# Aedes aegypti 5572799 – Arp2/3 complex 34 kDa subunit [Q17JV8]

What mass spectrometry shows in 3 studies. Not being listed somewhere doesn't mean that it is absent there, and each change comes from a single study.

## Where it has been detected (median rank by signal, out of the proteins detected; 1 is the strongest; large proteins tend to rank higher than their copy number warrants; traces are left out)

Aag-2 cells (Aedes aegypti with Chikungunya virus)	no. 750 of 1300 (1 study)
Aag-2 cells	no. 860 of 1400 (1 study)
testis (Aedes aegypti with Wolbachia pipientis)	no. 1200 of 2400 (1 study)

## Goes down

10 mM hemin for 24 h vs untreated — whole fourth-instar larvae of Aedes aegypti Rockefeller strain — quantified only in Larvae control (n=3)

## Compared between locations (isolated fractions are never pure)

early embryo vs testis — Aedes aegypti — 3.8x lower (n=3)